Gallus gallus Uncharacterized protein (NMI)

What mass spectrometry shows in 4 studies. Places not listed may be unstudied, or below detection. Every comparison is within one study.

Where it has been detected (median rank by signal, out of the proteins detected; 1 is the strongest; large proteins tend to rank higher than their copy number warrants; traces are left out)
bursa of Fabricius (Gallus gallus with Reticuloendotheliosis virus) [rank 1900 of 5600 (1 study)]
liver [rank 2700 of 5300 (1 study)]
midbrain [rank 3600 of 5800 (1 study)]

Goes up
day 15 vs day 1 of chondrogenic culture — chondrogenic micromass cultures from chicken embryonic limb bud chondroprogenitor cells — 3.9× (n=3)
day 6 vs day 1 of chondrogenic culture — chondrogenic micromass cultures from chicken embryonic limb bud chondroprogenitor cells — 3.8× (n=3)